# Sus scrofa TLN1 (Talin 1)

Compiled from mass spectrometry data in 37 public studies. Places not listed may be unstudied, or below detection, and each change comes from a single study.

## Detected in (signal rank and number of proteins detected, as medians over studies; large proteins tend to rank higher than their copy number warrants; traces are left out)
granulosa cells; rank 16 of 3700 (2 studies, 4 to 29)
lung lower lobe; rank 18 of 3200 (1 study)
anterior pituitary cells; rank 26 of 6400 (1 study)
lung upper lobe; rank 19 of 2900 (1 study)
peripheral blood mononuclear cells; rank 23 of 2800 (1 study)
endometrium; rank 58 of 5100 (1 study)
airway leukocytes; rank 45 of 2400 (1 study)
lung; rank 50 of 2800 (2 studies, 10 to 89)
jejunum (Sus scrofa domesticus with Porcine epidemic diarrhea virus); rank 45 of 1300 (1 study)
lung; rank 90 of 4200 (2 studies, 27 to 150)
right atrium; rank 120 of 5200 (1 study)
IPEC-J2 cells (Sus scrofa with Salmonella enterica); rank 77 of 2100 (1 study)
artery; rank 78 of 2100 (1 study)
jejunum; rank 62 of 1300 (1 study)
kidney; rank 100 of 3300 (1 study)
left atrium; rank 130 of 5200 (1 study)
left ventricle; rank 130 of 5000 (1 study)
right ventricle; rank 130 of 5000 (1 study)
glomerulus; rank 73 of 1400 (1 study)
IPEC-J2 cells; rank 95 of 2000 (1 study)
breast; rank 140 of 2200 (1 study)
cerebral cortex; rank 240 of 4600 (1 study)
pituitary gland; rank 310 of 6400 (1 study)
blood plasma; rank 150 of 1000 (1 study)
caudate nucleus; rank 380 of 5100 (1 study)
distal colon; rank 370 of 3200 (1 study)
liver; rank 430 of 3700 (2 studies, 200 to 670)
pancreatic ductal organoids; rank 670 of 8300 (1 study)
jejunum; rank 470 of 3500 (1 study)
duodenum; rank 480 of 3500 (1 study)
ileum; rank 480 of 3300 (1 study)
heart left ventricle; rank 300 of 1300 (1 study)
cecum; rank 510 of 3500 (1 study)
proximal colon; rank 510 of 3500 (1 study)
stomach fundus; rank 440 of 2400 (1 study)
pancreas; rank 820 of 6500 (2 studies, 680 to 960)
skeletal muscle; rank 660 of 3000 (1 study)
heart; rank 590 of 2400 (1 study)
longissimus dorsi muscle; rank 860 of 5100 (1 study)
fermented sausage (Sus scrofa with Lactococcus lactis); rank 540 of 1900 (1 study)
stomach pylorus; rank 780 of 3000 (1 study)

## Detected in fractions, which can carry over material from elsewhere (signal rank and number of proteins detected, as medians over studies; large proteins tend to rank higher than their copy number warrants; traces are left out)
artery, decellularized extracellular matrix; rank 95 of 2400 (1 study)
blood serum, depleted of abundant proteins; rank 79 of 390 (1 study)
breast, decellularized extracellular matrix; rank 150 of 1300 (1 study)
stomach, decellularized extracellular matrix; rank 77 of 310 (1 study)
small intestine, decellularized extracellular matrix; rank 85 of 320 (1 study)
heart, extracellular matrix; rank 140 of 530 (1 study)
liver, microsomes; rank 300 of 1600 (1 study)
blood plasma, depleted of abundant proteins; rank 290 of 1100 (1 study)
kidney, cytosol; rank 370 of 1600 (1 study)
liver, cytosol; rank 330 of 1300 (1 study)
gastric parietal cells, stimulation-associated vesicles; rank 460 of 2400 (1 study)
gastric parietal cells, tubulovesicles; rank 480 of 2400 (1 study)

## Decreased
longissimus dorsi muscle of large-body Lijiang pigs; 6 months vs 0 months old, large-body Lijiang pigs: 2.1-fold (n=3)
longissimus dorsi muscle of small-body Lijiang pigs; 6 months vs 0 months old, small-body Lijiang pigs: 1.5-fold (n=3)